**Saccharomyces cerevisiae TY1B-NL2, Transposon Ty1-NL2 Gag-Pol polyprotein [Q99337]**

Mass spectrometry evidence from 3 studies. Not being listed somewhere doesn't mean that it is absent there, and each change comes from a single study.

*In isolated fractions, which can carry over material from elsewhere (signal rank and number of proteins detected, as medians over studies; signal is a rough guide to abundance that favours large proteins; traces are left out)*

• cultured cells, nucleus	#31 of 3400 (1 study)

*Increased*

• ubc4 deletion vs wild type [exponentially growing Saccharomyces cerevisiae W303 cells in YEPD medium at 25 °C]: 1.5x (n=3)

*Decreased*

• Zeocin vs untreated, in wild-type cells [chromatin fraction of alpha-factor G1-arrested Saccharomyces cerevisiae cells]: 1.3x (n=3)